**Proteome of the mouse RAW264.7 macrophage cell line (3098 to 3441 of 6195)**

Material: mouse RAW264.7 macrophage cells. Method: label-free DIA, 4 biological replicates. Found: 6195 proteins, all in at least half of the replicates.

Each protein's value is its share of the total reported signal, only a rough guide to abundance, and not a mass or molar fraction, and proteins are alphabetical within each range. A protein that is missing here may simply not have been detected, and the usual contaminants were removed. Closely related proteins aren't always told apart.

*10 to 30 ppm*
Phospholipid-transporting ATPase ABCA3 (Abca3); ATP-binding cassette sub-family F member 3 (Abcf3); ATP-binding cassette sub-family G member 1 (Abcg1); Phosphatidylserine lipase ABHD16A (Abhd16a); Acyl-coenzyme A thioesterase 8 (Acot8); Beta-centractin (Actr1b); ATPase family gene 2 protein homolog A (Afg2a); N(4)-(beta-N-acetylglucosaminyl)-L-asparaginase (Aga); Acylglycerol kinase, mitochondrial (Agk); A-kinase anchor protein 1, mitochondrial (Akap1); Polyunsaturated fatty acid 5-lipoxygenase (Alox5); E3 ubiquitin-protein ligase AMFR (Amfr); Ankyrin repeat and SAM domain-containing protein 1A (Anks1a).
tRNA endonuclease ANKZF1 (Ankzf1); AP-1 complex subunit gamma-1 (Ap1g1); ADP-ribosylation factor 6 (Arf6); Brefeldin A-inhibited guanine nucleotide-exchange protein 2 (Arfgef2); Rho GTPase-activating protein 27 (Arhgap27); Arginyl-tRNA--protein transferase 1 (Ate1); ATP synthase F(0) complex subunit k, mitochondrial (Atp5mk); Bcl-2-like protein 13 (Bcl2l13); B-cell CLL/lymphoma 7 protein family member C (Bcl7c); UPF0696 protein C11orf68 homolog (Bles03); B-cell linker protein (Blnk); Biogenesis of lysosome-related organelles complex 1 subunit 3 (Bloc1s3); Biorientation of chromosomes in cell division protein 1-like 1 (Bod1l).
Bromodomain-containing protein 3 (Brd3); C5a anaphylatoxin chemotactic receptor 1 (C5ar1); Carbonic anhydrase 5B, mitochondrial (Ca5b); Calpain-1 catalytic subunit (Capn1); Coiled-coil domain-containing protein 137 (Ccdc137); Coiled-coil domain-containing protein 25 (Ccdc25); Leukocyte surface antigen CD47 (Cd47); CD63 antigen (Cd63); Serine/threonine-protein kinase MRCK beta (Cdc42bpb); Borealin (Cdca8); CDP-diacylglycerol--inositol 3-phosphatidyltransferase (Cdipt); Cyclin-dependent kinase 9 (Cdk9); CDKN2A-interacting protein (Cdkn2aip).
Histone H3-like centromeric protein A (Cenpa); Cilia- and flagella-associated protein 20 (Cfap20); Properdin (Cfp); Small ribosomal subunit protein mS37 (Chchd1); Chromodomain-helicase-DNA-binding protein 1 (Chd1); Cytosolic iron-sulfur assembly component 2B (Ciao2b); Protein CIP2A (Cip2a); CLIP-associating protein 1 (Clasp1); H(+)/Cl(-) exchange transporter 7 (Clcn7); Mitochondrial disaggregase (Clpb); Citramalyl-CoA lyase, mitochondrial (Clybl); Centriolin (Cntrl); Conserved oligomeric Golgi complex subunit 7 (Cog7).
Coilin (Coil); COMM domain-containing protein 1 (Commd1); COMM domain-containing protein 5 (Commd5); Ubiquinone biosynthesis O-methyltransferase, mitochondrial (Coq3); Copine-2 (Cpne2); Protein disulfide isomerase Creld1 (Creld1); Rootletin (Crocc); Quinone oxidoreductase-like protein 1 (Cryzl1); Granulocyte-macrophage colony-stimulating factor receptor subunit alpha (Csf2ra); CST complex subunit CTC1 (Ctc1); Cystathionine gamma-lyase (Cth); Cullin-4A (Cul4a); Protein CUSTOS (Custos).
Deoxycytidine kinase (Dck); ATP-dependent RNA helicase DHX58 (Dhx58); Docking protein 1 (Dok1); Diphthine methyl ester synthase (Dph5); Dolichol-phosphate mannosyltransferase subunit 3 (Dpm3); Dipeptidyl peptidase 9 (Dpp9); Thymidylate kinase (Dtymk); Dynein light chain 2, cytoplasmic (Dynll2); Selenocysteine-specific elongation factor (Eefsec); Histone-lysine N-methyltransferase EHMT1 (Ehmt1); Etoposide-induced protein 2.4 (Ei24); Elongator complex protein 4 (Elp4); Endonuclease domain-containing 1 protein (Endod1).
ELKS/Rab6-interacting/CAST family member 1 (Erc1); Endoplasmic reticulum-Golgi intermediate compartment protein 3 (Ergic3); ESF1 homolog (Esf1); Exocyst complex component 1 (Exoc1); Exocyst complex component 4 (Exoc4); Fatty acid-binding protein, heart (Fabp3); FAS-associated death domain protein (Fadd); Oxaloacetate tautomerase FAHD1, mitochondrial (Fahd1); Serine protease FAM111A (Fam111a); Protein FAM133B (Fam133b); Tyrosine-protein kinase Fgr (Fgr); Flotillin-2 (Flot2); Protein FMC1 homolog (Fmc1).
Ferric-chelate reductase 1 (FRRS1); GA-binding protein alpha chain (Gabpa); UDP-glucose 4-epimerase (Gale); Polypeptide N-acetylgalactosaminyltransferase 2 (Galnt2); Guanidinoacetate N-methyltransferase (Gamt); Lysophospholipase D GDPD1 (Gdpd1); Vitamin K-dependent gamma-carboxylase (Ggcx); DNA replication complex GINS protein PSF1 (Gins1); DNA replication complex GINS protein SLD5 (Gins4); Glycerol kinase (Gk); Glutaredoxin-related protein 5, mitochondrial (Glrx5); Glucocorticoid modulatory element-binding protein 2 (Gmeb2); Guanine nucleotide-binding protein G(I)/G(S)/G(O) subunit gamma-12 (Gng12).
Golgin subfamily A member 3 (Golga3); Golgi SNAP receptor complex member 1 (Gosr1); Integral membrane protein GPR137B (Gpr137b); G-protein coupled receptor 84 (Gpr84); Maleylacetoacetate isomerase (Gstz1); Transcription initiation factor IIA subunit 1 (Gtf2a1); General transcription factor IIE subunit 2 (Gtf2e2); General transcription factor 3C polypeptide 2 (Gtf3c2); GDH/6PGL endoplasmic bifunctional protein (H6pd); Very-long-chain (3R)-3-hydroxyacyl-CoA dehydratase 3 (Hacd3); 5'-deoxynucleotidase HDDC2 (Hddc2); E3 ubiquitin-protein ligase HECTD3 (Hectd3); DNA helicase B (Helb).
Protein HGH1 homolog (Hgh1); HCLS1-binding protein 3 (Hs1bp3); 3-keto-steroid reductase/17-beta-hydroxysteroid dehydrogenase 7 (Hsd17b7); Interferon-activable protein 203 (Ifi203); Interferon-activable protein 204 (Ifi204); Intraflagellar transport protein 22 homolog (Ift22); NF-kappa-B essential modulator (Ikbkg); Integrator complex subunit 1 (Ints1); Integrator complex subunit 2 (Ints2); Integrator complex subunit 6 (Ints6); Importin-11 (Ipo11); IQ motif and SEC7 domain-containing protein 1 (Iqsec1); Interleukin-1 receptor-associated kinase 4 (Irak4).
Interferon regulatory factor 2-binding protein 1 (Irf2bp1); Interferon regulatory factor 3 (Irf3); Immunity-related GTPase family Q protein (Irgq); Inositol-tetrakisphosphate 1-kinase (Itpk1); Inositol 1,4,5-trisphosphate-gated calcium channel ITPR3 (Itpr3); Transcription factor JunB (Junb); Lysine-specific demethylase 2A (Kdm2a); Kinesin-like protein KIF15 (Kif15); L-2-hydroxyglutarate dehydrogenase, mitochondrial (L2hgdh); Inner nuclear membrane protein Man1 (Lemd3); Leukocyte receptor cluster member 8 homolog (Leng8); Lipoyl synthase, mitochondrial (Lias); LIM domain and actin-binding protein 1 (Lima1).
LIM domain-containing protein 1 (Limd1); Lysosomal acid lipase/cholesteryl ester hydrolase (Lipa); Protein LLP homolog (Llph); VIP36-like protein (Lman2l); E3 ubiquitin-protein ligase listerin (Ltn1); Mucosa-associated lymphoid tissue lymphoma translocation protein 1 homolog (Malt1); Beta-mannosidase (Manba); Microtubule-associated protein 1 light chain 3 alpha (Map1lc3a/Map1lc3b); Mitogen-activated protein kinase kinase kinase 20 (Map3k20); Calcium uniporter regulatory subunit MCUb, mitochondrial (Mcub); Mediator of RNA polymerase II transcription subunit 15 (Med15); Mediator of RNA polymerase II transcription subunit 24 (Med24); eEF1A lysine and N-terminal methyltransferase (Mettl13).
Ribosome assembly protein METTL17, mitochondrial (Mettl17); tRNA N(3)-cytidine methyltransferase METTL2 (Mettl2); Mitochondrial dynamics protein MID51 (Mief1); MMS19 nucleotide excision repair protein homolog (Mms19); ATPase MORC2A (Morc2a); M-phase phosphoprotein 6 (Mphosph6); Large ribosomal subunit protein bL20m (Mrpl20); Large ribosomal subunit protein bL35m (Mrpl35); Large ribosomal subunit protein mL44 (Mrpl44); Large ribosomal subunit protein mL51 (Mrpl51); Large ribosomal subunit protein mL63 (Mrpl57); Large ribosomal subunit protein mL66 (Mrps18a); Small ribosomal subunit protein uS2m (Mrps2).
Metastasis-associated protein MTA3 (Mta3); Phosphatidylinositol-3,5-bisphosphate 3-phosphatase MTMR6 (Mtmr6); Myotubularin-related protein 9 (Mtmr9); Serine/threonine-protein kinase mTOR (Mtor); Poly(A) RNA polymerase, mitochondrial (Mtpap); Myotrophin (Mtpn); Multivesicular body subunit 12A (Mvb12a); c-Myc-binding protein (Mycbp); Unconventional myosin-Id (Myo1d); NADH dehydrogenase [ubiquinone] 1 beta subcomplex subunit 7 (Ndufb7); NADH dehydrogenase [ubiquinone] iron-sulfur protein 6, mitochondrial (Ndufs6); Negative elongation factor A (Nelfa); NF-kappa-B inhibitor beta (Nfkbib).
Neugrin (Ngrn); NHL repeat-containing protein 3 (Nhlrc3); 60S ribosome subunit biogenesis protein NIP7 homolog (Nip7); NF-kappa-B-activating protein (Nkap); 60S ribosomal export protein NMD3 (Nmd3); Polynucleotide 5'-hydroxyl-kinase NOL9 (Nol9); Nitric oxide synthase-interacting protein (Nosip); 28S rRNA (cytosine-C(5))-methyltransferase (Nsun5); N-terminal Xaa-Pro-Lys N-methyltransferase 1 (Ntmt1); Diphosphoinositol polyphosphate phosphohydrolase 1 (Nudt3); Nucleoporin Nup37 (Nup37); Optic atrophy 3 protein homolog (Opa3); Oxysterol-binding protein-related protein 9 (Osbpl9).
Inactive ubiquitin thioesterase OTULINL (Otulinl); Oxidoreductase NAD-binding domain-containing protein 1 (Oxnad1); P2X purinoceptor 7 (P2rx7); Protein mono-ADP-ribosyltransferase PARP14 (Parp14); Beta-parvin (Parvb); Gamma-parvin (Parvg); Lymphokine-activated killer T-cell-originated protein kinase (Pbk); PCI domain-containing protein 2 (Pcid2); Pericentriolar material 1 protein (Pcm1); Prenylcysteine oxidase 1-like (Pcyox1l); Programmed cell death protein 4 (Pdcd4); Chronophin (Pdxp); Inactive tyrosine-protein kinase PEAK1 (Peak1).
Peflin (Pef1); Peroxisomal membrane protein PEX16 (Pex16); Histone lysine demethylase PHF8 (Phf8); PIH1 domain-containing protein 1 (Pih1d1); Phosphatidylinositol 4,5-bisphosphate 3-kinase catalytic subunit delta isoform (Pik3cd); Phosphatidylinositol 5-phosphate 4-kinase type-2 beta (Pip4k2b); Type 1 phosphatidylinositol 4,5-bisphosphate 4-phosphatase (Pip4p1); Pleckstrin homology domain-containing family F member 2 (Plekhf2); Pleckstrin homology domain-containing family O member 1 (Plekho1); Phospholipid transfer protein (Pltp); Pyridoxine-5'-phosphate oxidase (Pnpo); DNA-directed RNA polymerase I subunit RPA49 (Polr1e); DNA-directed RNA polymerase I subunit RPA43 (Polr1f).
DNA-directed RNA polymerase I subunit RPA12 (Polr1h); DNA-directed RNA polymerases I, II, and III subunit RPABC2 (Polr2f); DNA-directed RNA polymerase III subunit RPC4 (Polr3d); DNA-directed RNA polymerase III subunit RPC6 (Polr3f); Serum paraoxonase/arylesterase 2 (Pon2); Ribonuclease P protein subunit p29 (Pop4); Peptidyl-prolyl cis-trans isomerase C (Ppic); Peptidyl-prolyl cis-trans isomerase-like 3 (Ppil3); Peptidyl-prolyl cis-trans isomerase-like 4 (Ppil4); Protein phosphatase 1F (Ppm1f); E3 ubiquitin-protein ligase PPP1R11 (Ppp1r11); Protein phosphatase 1 regulatory subunit 12C (Ppp1r12c); Serine/threonine-protein phosphatase 2A 65 kDa regulatory subunit A beta isoform (Ppp2r1b).
Prolyl-tRNA synthetase associated domain-containing protein 1 (Prorsd1); Serine/threonine-protein kinase PRP4 homolog (Prp4k); Proteasome assembly chaperone 3 (Psmg3); Tyrosine-protein phosphatase non-receptor type 2 (Ptpn2); Receptor-type tyrosine-protein phosphatase eta (Ptprj); UPF0488 protein C8orf33 homolog (Q3U6N9); Uncharacterized protein KIAA0930 homolog (Q3UE31); Geranylgeranyl transferase type-2 subunit alpha (Rabggta); Rab-like protein 6 (Rabl6); RAD51-associated protein 1 (Rad51ap1); RNA guanine-N7 methyltransferase activating subunit (Ramac); Ras-related protein Rap-2c (Rap2c); Ras GTPase-activating protein 3 (Rasa3).
Retinoblastoma-binding protein 5 (Rbbp5); RanBP-type and C3HC4-type zinc finger-containing protein 1 (Rbck1); Reticulocalbin-2 (Rcn2); All-trans-retinol 13,14-reductase (Retsat); Telomere-associated protein RIF1 (Rif1); Serine/threonine-protein kinase RIO1 (Riok1); Serine/threonine-protein kinase RIO3 (Riok3); Regulator of microtubule dynamics protein 3 (Rmdn3); Ribonuclease H2 subunit A (Rnaseh2a); RNA-binding protein Ro60 (RO60); Ribulose-phosphate 3-epimerase (Rpe); Ribonuclease P protein subunit p38 (Rpp38); Regulation of nuclear pre-mRNA domain-containing protein 2 (Rprd2).
Histone deacetylase complex subunit SAP130 (Sap130); SAP30-binding protein (Sap30bp); Protein strawberry notch homolog 1 (Sbno1); Splicing factor, arginine/serine-rich 19 (Scaf1); SR-related and CTD-associated factor 8 (Scaf8); Secretory carrier-associated membrane protein 1 (Scamp1); Lysosome membrane protein 2 (Scarb2); Succinate dehydrogenase cytochrome b560 subunit, mitochondrial (Sdhc); Sideroflexin-2 (Sfxn2); Shiftless antiviral inhibitor of ribosomal frameshifting protein homolog (Shfl); SLAIN motif-containing protein 2 (Slain2); Natural resistance-associated macrophage protein 2 (Slc11a2); Solute carrier family 12 member 2 (Slc12a2).
High affinity copper uptake protein 1 (Slc31a1); Solute carrier family 35 member F6 (Slc35f6); Anion exchange protein 2 (Slc4a2); Probable RNA polymerase II nuclear localization protein SLC7A6OS (Slc7a6os); Small acidic protein (Smap); Sorting nexin-15 (Snx15); Sorting nexin-30 (Snx30); Spartin (Spart); Sphingosine kinase 2 (Sphk2); Transcription factor PU.1 (Spi1); Serine palmitoyltransferase 2 (Sptlc2); Serum response factor-binding protein 1 (Srfbp1); Signal recognition particle 19 kDa protein (Srp19).
SRSF protein kinase 2 (Srpk2); Cohesin subunit SA-2 (Stag2); Signal transducer and activator of transcription 3 (Stat3); Striatin-4 (Strn4); Syntaxin-17 (Stx17); Small ubiquitin-related modifier 3 (Sumo3); SUN domain-containing protein 1 (Sun1); ATP-dependent RNA helicase SUPV3L1, mitochondrial (Supv3l1); Polycomb protein Suz12 (Suz12); Synaptojanin-2-binding protein (Synj2bp); Phosphatidate cytidylyltransferase, mitochondrial (Tamm41); TBC1 domain family member 22A (Tbc1d22a); Tyrosyl-DNA phosphodiesterase 1 (Tdp1).
Tuftelin-interacting protein 11 (Tfip11); Transforming growth factor beta-1 proprotein (Tgfb1); THO complex subunit 6 homolog (Thoc6); Complex I assembly factor TIMMDC1, mitochondrial (Timmdc1); Toll-like receptor 13 (Tlr13); Transmembrane protein 126A (Tmem126a); Transmembrane protein 209 (Tmem209); Transmembrane protein 41B (Tmem41b); Transmembrane protein 9B (Tmem9b); TNFAIP3-interacting protein 1 (Tnip1); Toll-interacting protein (Tollip); Target of Myb1 membrane trafficking protein (Tom1); Torsin-1A-interacting protein 2 (Tor1aip2).
Trafficking protein particle complex subunit 1 (Trappc1); Trafficking protein particle complex subunit 5 (Trappc5); E3 ubiquitin-protein ligase TRIM56 (Trim56); tRNA (adenine(58)-N(1))-methyltransferase catalytic subunit TRMT61A (Trmt61a); tRNA-splicing endonuclease subunit Sen54 (Tsen54); U5 small nuclear ribonucleoprotein TSSC4 (Tssc4); Transcription termination factor 2 (Ttf2); Ubiquitin-like domain-containing CTD phosphatase 1 (Ublcp1); E3 ubiquitin-protein ligase UBR5 (Ubr5); Putative E3 ubiquitin-protein ligase UBR7 (Ubr7); Uridine-cytidine kinase-like 1 (Uckl1); Upstream stimulatory factor 2 (Usf2); Ubiquitin carboxyl-terminal hydrolase 25 (Usp25).
Ubiquitin carboxyl-terminal hydrolase 47 (Usp47); U3 small nucleolar RNA-associated protein 6 homolog (Utp6); UV radiation resistance-associated protein (Uvrag); Spermatogenesis-defective protein 39 homolog (Vipas39); Vacuolar protein sorting-associated protein 28 homolog (Vps28); Vacuolar protein sorting-associated protein 45 (Vps45); Vacuolar protein sorting-associated protein 53 homolog (Vps53); WD repeat-containing protein 41 (Wdr41); WD repeat-containing protein 48 (Wdr48); WD repeat-containing protein 70 (Wdr70); Xaa-Pro aminopeptidase 3 (Xpnpep3); Exportin-4 (Xpo4); YTH domain-containing family protein 3 (Ythdf3).
Zinc finger E-box-binding homeobox 2 (Zeb2); Zinc finger matrin-type protein 2 (Zmat2); Zinc finger protein 512 (Znf512); E3 ubiquitin-protein ligase ZNF598 (Znf598); Protein ZNRD2 (Znrd2); Centromere/kinetochore protein zw10 homolog (Zw10).